== Polar metabolites in mouse kidney extracted with a thiol-trapping buffer ==

Kidney tissue from C57BL/6 mice was homogenised in cold methanol with ammonium acetate, ascorbate and Ellman's reagent (DTNB), then analysed by hydrophilic-interaction LC-MS. The protocol was developed to preserve redox-sensitive metabolites. DTNB caps free thiol groups so that they do not oxidise during extraction.

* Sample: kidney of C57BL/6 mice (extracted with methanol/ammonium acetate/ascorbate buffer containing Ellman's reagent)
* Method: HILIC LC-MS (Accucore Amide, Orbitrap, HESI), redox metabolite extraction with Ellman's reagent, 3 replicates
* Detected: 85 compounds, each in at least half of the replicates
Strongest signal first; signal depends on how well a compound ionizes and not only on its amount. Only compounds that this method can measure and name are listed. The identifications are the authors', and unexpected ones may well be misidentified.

* Betaine
* Creatine
* Hydroxyproline or 5-Aminolevulinic acid
* Glutamic acid
* Aspartic acid
* Hypoxanthine
* Adenosine
* Glutamine
* AMP
* Nicotinamide
* CAR 2:0
* Pipecolic acid
* Inosine
* Taurine
* Guanidoacetic acid
* Lactic acid
* Malic acid
* Phenylalanine
* Proline
* IMP
* Methionine
* Tyrosine
* Leucine
* NAD+
* 3-Ureidopropionic acid
* 2-Aminoadipic acid
* Tryptophan
* Pantothenic acid
* S-Adenosylhomocysteine
* Asparagine
* 2-Hydroxyglutaric acid
* Uric acid
* Isoleucine
* Xanthine
* N-Acetylcysteine
* Glyceric acid
* Threonine
* Citrulline
* UDP-hexose
* Pentose phosphate
* Creatinine
* Phosphoethanolamine
* GMP
* Picolinic acid
* ADP
* 2-Oxobutyric acid
* Succinic acid
* UMP
* Argininosuccinic acid
* Homocysteine
* Glutathione disulfide
* Serine
* Fumaric acid
* Acetylglutamine
* UDP-N-acetylglucosamine
* 5'-Methylthioadenosine
* Glutathione
* Glycine
* Glucose 1-phosphate
* Glucose 6-phosphate
* Allantoin
* Uracil
* Riboflavin
* Glycerol 3-phosphate
* NADH
* Choline
* CMP
* dUMP
* Cytosine
* NADP+
* Palmitic acid
* FAD
* 3-Phosphoglyceric acid
* Hypotaurine
* Histidine
* Uridine
* Phosphoenolpyruvic acid
* Urocanic acid
* Xanthosine
* N-Acetylglutamic acid
* Butyrylcarnitine
* Carnitine C5
* 5-Hydroxyindoleacetic acid
* Acetyl-CoA
* Kynurenic acid

Creatine, betaine and glutamate rank near the top, and guanidinoacetate is prominent. This fits the kidney's role in the first step of creatine synthesis. Reduced thiols such as glutathione and homocysteine are largely converted into DTNB adducts by this buffer, so their free forms read low.